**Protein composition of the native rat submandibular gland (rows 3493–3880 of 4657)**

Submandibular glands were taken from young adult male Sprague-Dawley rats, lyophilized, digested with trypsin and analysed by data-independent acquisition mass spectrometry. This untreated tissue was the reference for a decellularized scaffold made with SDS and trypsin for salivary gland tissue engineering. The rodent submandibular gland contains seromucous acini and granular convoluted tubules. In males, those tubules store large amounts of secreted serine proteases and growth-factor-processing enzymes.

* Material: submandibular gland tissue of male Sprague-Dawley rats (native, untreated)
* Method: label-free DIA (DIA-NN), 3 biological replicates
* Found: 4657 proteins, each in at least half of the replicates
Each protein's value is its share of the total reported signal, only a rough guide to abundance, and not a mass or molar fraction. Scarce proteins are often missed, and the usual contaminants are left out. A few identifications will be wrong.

* Glrx2 – Glutaredoxin-2, mitochondrial  18 ppm
* Dnph1 – 5-hydroxymethyl-dUMP N-hydrolase  18 ppm
* Srsf9 – Serine/arginine-rich splicing factor 9  18 ppm
* Eef1e1 – Eukaryotic translation elongation factor 1 epsilon 1  18 ppm
* Hspa12b – Heat shock protein family A (Hsp70) member 12B  18 ppm
* Mrpl4 – Large ribosomal subunit protein uL4m  18 ppm
* Hddc3 – Guanosine-3',5'-bis(diphosphate) 3'-pyrophosphohydrolase MESH1  18 ppm
* Timm8b – Mitochondrial import inner membrane translocase subunit Tim8 B  18 ppm
* Babam2 – BRISC and BRCA1-A complex member 2  18 ppm
* Ikbkg – NF-kappa-B essential modulator  18 ppm
* Fam83h – Family with sequence similarity 83, member H  18 ppm
* Exosc1 – Exosome component 1  18 ppm
* Ints3 – Integrator complex subunit 3  18 ppm
* Ppfia1 – PTPRF interacting protein alpha 1  18 ppm
* Sergef – Secretion regulating guanine nucleotide exchange factor  18 ppm
* Ylpm1 – YLP motif-containing protein 1  18 ppm
* Snx6 – Sorting nexin  18 ppm
* Mrpl23 – Large ribosomal subunit protein uL23m  18 ppm
* Hook1 – Hook microtubule-tethering protein 1  18 ppm
* Mlf2 – Myeloid leukemia factor 2  18 ppm
* Mrps22 – Mitochondrial ribosomal protein S22  18 ppm
* Xpo5 – Exportin-5  18 ppm
* Atp11a – Phospholipid-transporting ATPase  17 ppm
* Stk38 – non-specific serine/threonine protein kinase  17 ppm
* Rabgef1 – RAB guanine nucleotide exchange factor 1  17 ppm
* Irf2bp1 – Interferon regulatory factor 2 binding protein 1  17 ppm
* Slc25a16 – Solute carrier family 25 member 16  17 ppm
* Papola – Poly(A) polymerase  17 ppm
* Tbc1d17 – TBC1 domain family member 17  17 ppm
* Nelfa – Negative elongation factor complex member A  17 ppm
* Kdm1a  17 ppm
* Trip4 – Thyroid hormone receptor interactor 4  17 ppm
* Isca1 – Iron-sulfur cluster assembly 1 homolog, mitochondrial  17 ppm
* Slc37a2 – Glucose-6-phosphate exchanger SLC37A2  17 ppm
* Bloc1s3 – Biogenesis of lysosome-related organelles complex 1 subunit 3  17 ppm
* Dgkz – Diacylglycerol kinase zeta  17 ppm
* Cpsf2 – Cleavage and polyadenylation specificity factor subunit 2  17 ppm
* Ankrd17 – Ankyrin repeat domain-containing protein 17  17 ppm
* Tbc1d22a – TBC1 domain family, member 22a  17 ppm
* Pkn2 – Serine/threonine-protein kinase N2  17 ppm
* Chordc1 – Cysteine and histidine-rich domain-containing protein 1  17 ppm
* Ptpn9 – Tyrosine-protein phosphatase non-receptor type 9  17 ppm
* Luzp1 – Leucine zipper protein 1  17 ppm
* Ccpg1 – Cell cycle progression 1  17 ppm
* Prkca – Protein kinase C alpha type  17 ppm
* Ro60 – RNA-binding protein RO60  17 ppm
* Nudt14 – Uridine diphosphate glucose pyrophosphatase NUDT14  17 ppm
* Oxa1l – OXA1L, mitochondrial inner membrane protein  17 ppm
* Mrpl43 – Large ribosomal subunit protein mL43  17 ppm
* Vipas39 – Spermatogenesis-defective protein 39 homolog  17 ppm
* Rpa1 – Replication protein A subunit  17 ppm
* Camk2g – Calcium/calmodulin-dependent protein kinase type II subunit gamma  17 ppm
* Polr2a – DNA-directed RNA polymerase subunit  17 ppm
* Dus3l – tRNA-dihydrouridine(47) synthase [NAD(P)(+)]-like  17 ppm
* Gcc2 – GRIP and coiled-coil domain-containing protein 2  17 ppm
* Lage3  17 ppm
* Kcmf1 – E3 ubiquitin-protein ligase KCMF1  17 ppm
* Fhip1a – FHF complex subunit HOOK interacting protein 1A  17 ppm
* Trappc11 – Trafficking protein particle complex subunit 11  17 ppm
* Pno1 – RNA-binding protein PNO1  17 ppm
* Serpind1 – Heparin cofactor 2  17 ppm
* Mcat – Malonyl-CoA-acyl carrier protein transacylase  17 ppm
* Shroom2 – Protein Shroom2  17 ppm
* Eif4ebp2  17 ppm
* Rbfox2 – RNA binding protein fox-1 homolog 2  17 ppm
* Rdh13 – NADP-retinol dehydrogenase  17 ppm
* Lmcd1 – LIM and cysteine-rich domains protein 1  17 ppm
* Strbp – Spermatid perinuclear RNA-binding protein  17 ppm
* Fmo1 – Flavin-containing monooxygenase 1  17 ppm
* Nup188 – Nucleoporin NUP188  17 ppm
* Sdc1 – Syndecan-1  17 ppm
* Aamp – Angio-associated, migratory cell protein  17 ppm
* Sec14l2 – SEC14-like protein 2  17 ppm
* Bnipl – Bcl-2/adenovirus E1B 19 kDa-interacting protein 2-like protein  17 ppm
* Ccdc12 – Coiled-coil domain containing 12  17 ppm
* Ube2j1 – Ubiquitin-conjugating enzyme E2, J1  17 ppm
* Mrpl41 – Large ribosomal subunit protein mL41  17 ppm
* Slc12a7 – Solute carrier family 12 member 7  17 ppm
* Impa2 – Inositol monophosphatase 2  17 ppm
* Map2k2 – Dual specificity mitogen-activated protein kinase kinase 2  17 ppm
* Polb – DNA polymerase beta  17 ppm
* Stat2  17 ppm
* Dda1 – DET1- and DDB1-associated protein 1  17 ppm
* Ctcf – Transcriptional repressor CTCF  17 ppm
* Ube4b – Ubiquitin conjugation factor E4  17 ppm
* Cherp – Calcium homeostasis endoplasmic reticulum protein  17 ppm
* Ppp2r5e – Serine/threonine-protein phosphatase 2A 56 kDa regulatory subunit  17 ppm
* Trip12 – E3 ubiquitin-protein ligase TRIP12  17 ppm
* Elp2 – Elongator complex protein 2  17 ppm
* Txlna – Taxilin alpha  17 ppm
* Xpo1 – Exportin-1  17 ppm
* Syngr1 – Synaptogyrin-1  17 ppm
* Mgst2 – Microsomal glutathione S-transferase 2  17 ppm
* Otud6b – ubiquitinyl hydrolase 1  17 ppm
* Cops3 – COP9 signalosome complex subunit 3  16 ppm
* Klc3 – Kinesin light chain 3  16 ppm
* Qrich1 – Glutamine-rich 1  16 ppm
* Wdr13 – WD repeat domain 13  16 ppm
* Acad11 – Acyl-CoA dehydrogenase family member 11  16 ppm
* Pmm1 – Phosphomannomutase  16 ppm
* Arhgef12 – Rho guanine nucleotide exchange factor 12  16 ppm
* Rdh11 – NADP-retinol dehydrogenase  16 ppm
* Ppwd1 – peptidylprolyl isomerase  16 ppm
* Slc27a4 – Arachidonate--CoA ligase  16 ppm
* Tex2 – Testis expressed 2  16 ppm
* L1cam – Neural cell adhesion molecule L1  16 ppm
* Ppp1r9b – Neurabin-2  16 ppm
* Fto – Alpha-ketoglutarate-dependent dioxygenase FTO  16 ppm
* Bysl – Bystin  16 ppm
* Wfdc2 – WAP four-disulfide core domain protein 2  16 ppm
* Glipr2 – Golgi-associated plant pathogenesis-related protein 1  16 ppm
* Thoc6 – THO complex subunit 6 homolog  16 ppm
* Hectd3 – E3 ubiquitin-protein ligase HECTD3  16 ppm
* Rrm1 – Ribonucleoside-diphosphate reductase  16 ppm
* Rasef – RAS and EF hand domain containing  16 ppm
* Aida – Axin interactor, dorsalization associated  16 ppm
* Arhgap18 – Rho GTPase-activating protein 18  16 ppm
* Exosc3 – Ribosomal RNA-processing protein 40  16 ppm
* Egln1 – Egl nine homolog 1  16 ppm
* Alg2 – Alpha-1,3/1,6-mannosyltransferase ALG2  16 ppm
* Sugp1 – SURP and G-patch domain-containing protein 1  16 ppm
* Myo19 – Unconventional myosin-XIX  16 ppm
* Epb41l3 – Erythrocyte membrane protein band 4.1-like 3  16 ppm
* Tbc1d10b – TBC1 domain family, member 10b  16 ppm
* Anapc1 – Anaphase-promoting complex subunit 1  16 ppm
* Trmt1 – tRNA (guanine(26)-N(2))-dimethyltransferase  16 ppm
* Tax1bp1 – Tax1-binding protein 1 homolog  16 ppm
* Pin1  16 ppm
* Cbx5 – Cbx5 protein  16 ppm
* Dcun1d1 – DCN1-like protein  16 ppm
* Eif2ak4 – eIF-2-alpha kinase GCN2  16 ppm
* Frk – Tyrosine-protein kinase FRK  16 ppm
* Efs – Embryonal Fyn-associated substrate  16 ppm
* Gpx2 – Glutathione peroxidase 2  16 ppm
* Cfd – Complement factor D  16 ppm
* Polr2g – DNA-directed RNA polymerase II subunit RPB7  16 ppm
* Rnf40 – E3 ubiquitin-protein ligase BRE1B  16 ppm
* Mmtag2 – Multiple myeloma tumor-associated protein 2 homolog  16 ppm
* Trim16  16 ppm
* Chchd6 – MICOS complex subunit Mic25  16 ppm
* Cdk4 – Cyclin-dependent kinase 4  16 ppm
* Nudt4 – Diphosphoinositol polyphosphate phosphohydrolase 2  16 ppm
* Kctd14 – Potassium channel tetramerization domain containing 14  16 ppm
* Arhgap27 – Rho GTPase-activating protein 27  16 ppm
* Wdr45b – WD repeat domain phosphoinositide-interacting protein 3  16 ppm
* Rapgef3 – Rap guanine nucleotide exchange factor 3  16 ppm
* Arap1 – Arf-GAP with Rho-GAP domain, ANK repeat and PH domain-containing protein 1  16 ppm
* Ric8a – Chaperone Ric-8A  16 ppm
* Sh2d4a – SH2 domain-containing protein 4A  16 ppm
* Ssu72 – RNA polymerase II subunit A C-terminal domain phosphatase SSU72  16 ppm
* Man2a2 – Alpha-mannosidase  16 ppm
* Spr – Sepiapterin reductase  16 ppm
* Riok3 – Serine/threonine-protein kinase RIO3  16 ppm
* Nrbp1 – Nuclear receptor-binding protein  16 ppm
* Rae1 – mRNA export factor  16 ppm
* Ints14 – Integrator complex subunit 14  16 ppm
* Ndufa5 – NADH dehydrogenase [ubiquinone] 1 alpha subcomplex subunit 5  16 ppm
* Mug6 – C3 and PZP-like, alpha-2-macroglobulin domain containing 8  16 ppm
* Relch – RAB11-binding protein RELCH  16 ppm
* Sfrp1 – Secreted frizzled-related protein 1  16 ppm
* Colgalt1 – procollagen galactosyltransferase  16 ppm
* Slc9a6 – Sodium/hydrogen exchanger 6  16 ppm
* Dmxl2 – Dmx-like 2  16 ppm
* Map7d1 – MAP7 domain-containing protein 1  16 ppm
* Dis3 – DIS3 homolog, exosome endoribonuclease and 3'-5' exoribonuclease  16 ppm
* Snapin – SNARE-associated protein Snapin  16 ppm
* Raf1 – RAF proto-oncogene serine/threonine-protein kinase  16 ppm
* Csrp2 – Cysteine and glycine-rich protein 2  16 ppm
* Rdh14 – Retinol dehydrogenase 14  16 ppm
* Dhx36 – ATP-dependent DNA/RNA helicase DHX36  16 ppm
* Ascc1 – Activating signal cointegrator 1 complex subunit 1  16 ppm
* Tppp – Tubulin polymerization-promoting protein  16 ppm
* Snx17 – Sorting nexin-17  16 ppm
* Pir – Pirin  16 ppm
* Clasp1 – Cytoplasmic linker associated protein 1  16 ppm
* Zdhhc5 – Palmitoyltransferase ZDHHC5  16 ppm
* Wdr26 – WD repeat-containing protein 26  16 ppm
* C19h1orf198 – Similar to human chromosome 1 open reading frame 198  16 ppm
* Scfd2 – Sec1 family domain containing 2  16 ppm
* Meak7 – MTOR-associated protein MEAK7  15 ppm
* Cnot7 – poly(A)-specific ribonuclease  15 ppm
* Wdr91 – WD repeat-containing protein 91  15 ppm
* Oma1 – Metalloendopeptidase OMA1, mitochondrial  15 ppm
* Crisp1 – Cysteine-rich secretory protein 1  15 ppm
* Sil1 – Nucleotide exchange factor SIL1  15 ppm
* Tesc – Calcineurin B homologous protein 3  15 ppm
* Jak1 – Tyrosine-protein kinase  15 ppm
* Ank1 – Ankyrin 1  15 ppm
* Cbl – E3 ubiquitin-protein ligase CBL  15 ppm
* Nelfb – Negative elongation factor complex member B  15 ppm
* Brd4 – Bromodomain containing 4  15 ppm
* Pdp1 – [Pyruvate dehydrogenase [acetyl-transferring]]-phosphatase 1, mitochondrial  15 ppm
* Znrf2 – E3 ubiquitin-protein ligase ZNRF2  15 ppm
* Nfkb2 – Nuclear factor NF-kappa-B p100 subunit  15 ppm
* Ano6 – Anoctamin  15 ppm
* Pkp4  15 ppm
* Lactb2 – Endoribonuclease LACTB2  15 ppm
* Fam169a – Family with sequence similarity 169, member A  15 ppm
* Ddr1 – Epithelial discoidin domain-containing receptor 1  15 ppm
* Cobl – Protein cordon-bleu  15 ppm
* Tymp  15 ppm
* Mrpl46 – Large ribosomal subunit protein mL46  15 ppm
* Cds1 – Phosphatidate cytidylyltransferase 1  15 ppm
* Cnnm4 – Metal transporter CNNM4  15 ppm
* Pbx1 – Pre-B-cell leukemia transcription factor 1  15 ppm
* Mcrip2 – MAPK regulated co-repressor interacting protein 2  15 ppm
* Pdxkl1 – Pyridoxal kinase  15 ppm
* Zfyve16 – Zinc finger FYVE domain-containing protein 16  15 ppm
* Unc13b – Protein unc-13 homolog B  15 ppm
* Ext2 – Exostosin glycosyltransferase 2  15 ppm
* Atg5 – Autophagy protein 5  15 ppm
* Ildr1 – Immunoglobulin-like domain containing receptor 1  15 ppm
* Abhd12 – Lysophosphatidylserine lipase ABHD12  15 ppm
* Alkbh5 – RNA demethylase ALKBH5  15 ppm
* Dnajc19 – Mitochondrial import inner membrane translocase subunit TIM14  15 ppm
* Gpam – Glycerol-3-phosphate acyltransferase 1, mitochondrial  15 ppm
* Tomm22 – Mitochondrial import receptor subunit TOM22 homolog  15 ppm
* Ankmy2 – Ankyrin repeat and MYND domain-containing protein 2  15 ppm
* Tpk1 – Thiamin pyrophosphokinase 1  15 ppm
* Ogfod3 – 2-oxoglutarate and iron-dependent oxygenase domain-containing protein 3  15 ppm
* Hexim1 – Protein HEXIM1  15 ppm
* Epb41l5 – Band 4.1-like protein 5  15 ppm
* Arg2 – Arginase-2, mitochondrial  15 ppm
* Ppfibp1 – PPFIA binding protein 1  15 ppm
* Kctd1 – BTB/POZ domain-containing protein KCTD1  15 ppm
* Usp4 – Ubiquitin carboxyl-terminal hydrolase 4  15 ppm
* Fam3a – FAM3 metabolism regulating signaling molecule A  15 ppm
* Mettl27  15 ppm
* Scyl3 – SCY1 like pseudokinase 3  15 ppm
* Nek9 – Serine/threonine-protein kinase Nek9  15 ppm
* Mrtfb – Myocardin related transcription factor B  15 ppm
* Exosc4 – Exosome complex component RRP41  15 ppm
* Plpp2 – Phospholipid phosphatase 2  15 ppm
* Ppp3cb – Serine/threonine-protein phosphatase 2B catalytic subunit beta isoform  15 ppm
* Dock9 – Dedicator of cytokinesis 9  15 ppm
* Mrpl19 – Large ribosomal subunit protein bL19m  15 ppm
* Cdk6 – cyclin-dependent kinase  15 ppm
* B3gat3 – Beta-1,3-glucuronyltransferase 3  15 ppm
* Cyp20a1 – Cytochrome P450 20A1  15 ppm
* Nubpl – NUBP iron-sulfur cluster assembly factor like  15 ppm
* Stk25 – non-specific serine/threonine protein kinase  15 ppm
* Cd74 – H-2 class II histocompatibility antigen gamma chain  15 ppm
* Myrip – Rab effector MyRIP  15 ppm
* Drap1 – Dr1-associated corepressor  15 ppm
* Gpaa1 – Glycosylphosphatidylinositol anchor attachment 1  15 ppm
* Fhit – Bis(5'-adenosyl)-triphosphatase  15 ppm
* Rbp1 – Retinol-binding protein 1  15 ppm
* Dmxl1 – DmX-like protein 1  15 ppm
* Dtx3l – E3 ubiquitin-protein ligase  15 ppm
* Coa7 – Cytochrome c oxidase assembly factor 7  15 ppm
* Yy1 – Transcription factor YY2  15 ppm
* Mre11 – Double-strand break repair protein MRE11  15 ppm
* Stambp – STAM-binding protein  15 ppm
* Nek7 – Serine/threonine-protein kinase Nek7  15 ppm
* Mlph – Melanophilin  15 ppm
* Ctsf – Cathepsin F  15 ppm
* Tox4 – TOX high mobility group box family member 4  15 ppm
* Ahcyl2 – Adenosylhomocysteinase-like 2  15 ppm
* Ech1 – Delta(3,5)-Delta(2,4)-dienoyl-CoA isomerase, mitochondrial  15 ppm
* Cds2 – Phosphatidate cytidylyltransferase 2  15 ppm
* Prr15 – Proline rich 15  15 ppm
* Nle1 – Notchless protein homolog 1  15 ppm
* Islr – Immunoglobulin superfamily containing leucine-rich repeat protein  15 ppm
* Magi1 – Membrane-associated guanylate kinase, WW and PDZ domain-containing protein 1  15 ppm
* Rad50 – DNA repair protein RAD50  15 ppm
* Exosc10 – Exosome complex component 10  15 ppm
* Mrps2 – Mitochondrial ribosomal protein S2  15 ppm
* Lrrc57 – Leucine-rich repeat-containing protein 57  14 ppm
* Dcaf7 – DDB1- and CUL4-associated factor 7  14 ppm
* Dvl1 – Segment polarity protein dishevelled homolog DVL-1  14 ppm
* Trim21 – E3 ubiquitin-protein ligase TRIM21  14 ppm
* Cnn2 – Calponin  14 ppm
* Ube2e2 – Ubiquitin-conjugating enzyme E2E 2  14 ppm
* Ivns1abp – Influenza virus NS1A binding protein  14 ppm
* Plxdc2 – Plexin domain containing 2  14 ppm
* Fut8 – Alpha-(1,6)-fucosyltransferase  14 ppm
* Hook3 – Protein Hook homolog 3  14 ppm
* Wdr45 – WD repeat domain phosphoinositide-interacting protein 4  14 ppm
* Fryl – FRY like transcription coactivator  14 ppm
* Mpc1 – Mitochondrial pyruvate carrier 1  14 ppm
* Clasp2 – CLIP-associating protein 2  14 ppm
* Ap1s1  14 ppm
* Dpp8 – dipeptidyl-peptidase IV  14 ppm
* Hikeshi – Protein Hikeshi  14 ppm
* Mta3 – Metastasis associated 1 family, member 3  14 ppm
* Aktip – AKT-interacting protein  14 ppm
* Dysf – Dysferlin  14 ppm
* Klhdc4 – Kelch domain containing 4  14 ppm
* Eif2ak3 – Eukaryotic translation initiation factor 2-alpha kinase 3  14 ppm
* Tsfm – Elongation factor Ts, mitochondrial  14 ppm
* Rab11fip5 – Rab11 family-interacting protein 5  14 ppm
* Ppp4r1 – Serine/threonine-protein phosphatase 4 regulatory subunit 1  14 ppm
* Gpcpd1 – Glycerophosphocholine phosphodiesterase GPCPD1  14 ppm
* Pdpk1 – 3-phosphoinositide-dependent protein kinase 1  14 ppm
* Mtmr10 – Myotubularin related protein 10  14 ppm
* Furin – Furin  14 ppm
* Acp5 – Tartrate-resistant acid phosphatase type 5  14 ppm
* Ppp1r37 – Protein phosphatase 1 regulatory subunit 37  14 ppm
* Emb – Embigin  14 ppm
* Gna13 – Guanine nucleotide-binding protein subunit alpha-13  14 ppm
* Cnot11 – CCR4-NOT transcription complex subunit 11  14 ppm
* Homer2 – Homer protein homolog 2  14 ppm
* Ppp6c – Serine/threonine-protein phosphatase 6 catalytic subunit  14 ppm
* Fmnl2 – Formin-like 2  14 ppm
* Prkd2 – Serine/threonine-protein kinase D2  14 ppm
* Tyk2 – Tyrosine-protein kinase  14 ppm
* Ptpn1 – Tyrosine-protein phosphatase non-receptor type 1  14 ppm
* Ppil4 – Peptidyl-prolyl cis-trans isomerase  14 ppm
* Sptb – Spectrin beta chain  14 ppm
* Ehf – ETS homologous factor  14 ppm
* Cggbp1 – CGG triplet repeat binding protein 1  14 ppm
* Mcu – Calcium uniporter protein  14 ppm
* Fggy – FGGY carbohydrate kinase domain containing  14 ppm
* Slc27a1 – Long-chain fatty acid transport protein 1  14 ppm
* Hspbp1 – Hsp70-binding protein 1  14 ppm
* Pla2g4a – Cytosolic phospholipase A2  14 ppm
* Prpf3 – Pre-mRNA processing factor 3  14 ppm
* C4bpa – C4b-binding protein alpha chain  14 ppm
* Sipa1l3 – Signal-induced proliferation-associated 1 like 3  14 ppm
* Syn2 – Synapsin-2  14 ppm
* Slc5a8 – Sodium-coupled monocarboxylate transporter 1  14 ppm
* Nup107 – Nuclear pore complex protein Nup107  14 ppm
* Mon1a – Vacuolar fusion protein MON1 homolog  14 ppm
* Pfdn5 – Prefoldin subunit 5  14 ppm
* Dip2c – Disco-interacting protein 2 homolog C  14 ppm
* L3hypdh  14 ppm
* Cd48 – CD48 antigen  14 ppm
* Dnajc2 – DnaJ homolog subfamily C member 2  14 ppm
* Plekha1 – Pleckstrin homology domain containing A1  14 ppm
* Traf6 – TNF receptor-associated factor 6  14 ppm
* Mapre3 – Microtubule-associated protein RP/EB family member 3  14 ppm
* C1h15orf40 – Similar to human chromosome 15 open reading frame 40, pseudogene 2  14 ppm
* Sult5a1 – Sulfotransferase  14 ppm
* Get4 – Sad1 and UNC84 domain containing 1  14 ppm
* Commd6 – COMM domain-containing protein 6  14 ppm
* Snx18 – Sorting nexin  14 ppm
* Cacna2d1 – Voltage-dependent calcium channel subunit alpha-2/delta-1  14 ppm
* Cdc42ep4 – CDC42 effector protein 4  14 ppm
* C4 – Complement C4  14 ppm
* Gprc5c – G-protein coupled receptor family C group 5 member C  14 ppm
* Lrrc40 – Leucine rich repeat containing 40  14 ppm
* Adck2  14 ppm
* Usp8 – Ubiquitin carboxyl-terminal hydrolase 8  14 ppm
* Itsn2 – Intersectin 2  14 ppm
* Vamp7 – Vesicle-associated membrane protein 7  14 ppm
* Spats2 – Spermatogenesis associated, serine-rich 2  14 ppm
* Sel1l3 – SEL1L family member 3  14 ppm
* Akr1c9 – 3-alpha-hydroxysteroid dehydrogenase  14 ppm
* Pomgnt1 – Protein O-linked-mannose beta-1,2-N-acetylglucosaminyltransferase 1  14 ppm
* Ppip5k2 – Inositol hexakisphosphate and diphosphoinositol-pentakisphosphate kinase  14 ppm
* Pigs – GPI-anchor transamidase component PIGS  14 ppm
* C9h2orf88 – Small membrane A-kinase anchor protein  14 ppm
* Cd2bp2 – CD2 antigen cytoplasmic tail-binding protein 2  14 ppm
* Cmpk2 – UMP-CMP kinase 2, mitochondrial  14 ppm
* Phc3 – Polyhomeotic homolog 3  14 ppm
* Ano10 – Anoctamin  14 ppm
* Arhgap21 – Rho GTPase activating protein 21  14 ppm
* Kdf1 – Keratinocyte differentiation factor 1  14 ppm
* Fam185a – Family with sequence similarity 185, member A  14 ppm
* Cnnm3 – Metal transporter  14 ppm
* Gab1 – GRB2-associated binding protein 1  14 ppm
* Rpap3 – RNA polymerase II-associated protein 3  14 ppm
* Itga7 – Integrin alpha-7  14 ppm
* Ptprc – Receptor-type tyrosine-protein phosphatase C  14 ppm
* Slc12a8 – Solute carrier family 12 member 8  14 ppm
* Pofut2 – GDP-fucose protein O-fucosyltransferase 2  14 ppm
* Crtc1 – CREB-regulated transcription coactivator 1  13 ppm
* Ndst1 – Bifunctional heparan sulfate N-deacetylase/N-sulfotransferase 1  13 ppm
* Vps13b – Vacuolar protein sorting 13 homolog B  13 ppm
* Cpsf1 – Cleavage and polyadenylation specific factor 1  13 ppm
* Chmp6 – Charged multivesicular body protein 6  13 ppm
* Tp53bp1 – TP53-binding protein 1  13 ppm
* Phykpl – 5-phosphohydroxy-L-lysine phospho-lyase  13 ppm
* Lyar – Cell growth-regulating nucleolar protein  13 ppm
* Vps13d – Vacuolar protein sorting 13 homolog D  13 ppm
* Pptc7 – Protein phosphatase  13 ppm
* Raph1 – Ras association (RalGDS/AF-6) and pleckstrin homology domains 1  13 ppm
* Ap4m1 – AP-4 complex subunit mu-1  13 ppm
* Ppie – Peptidyl-prolyl cis-trans isomerase E  13 ppm
* Flvcr2 – Choline/ethanolamine transporter FLVCR2  13 ppm
* Mrps27 – Small ribosomal subunit protein mS27  13 ppm
* Twf2 – Twinfilin actin-binding protein 2  13 ppm
* Cyb561a3 – Lysosomal membrane ascorbate-dependent ferrireductase CYB561A3  13 ppm
* Scaf4 – SR-related and CTD-associated factor 4  13 ppm
* Mrpl44 – Large ribosomal subunit protein mL44  13 ppm
* Tmem63b – Transmembrane protein 63B  13 ppm
* Tfap2a – Transcription factor AP-2-alpha  13 ppm
* Mfap1al1 – Microfibrillar-associated protein 1A like 1  13 ppm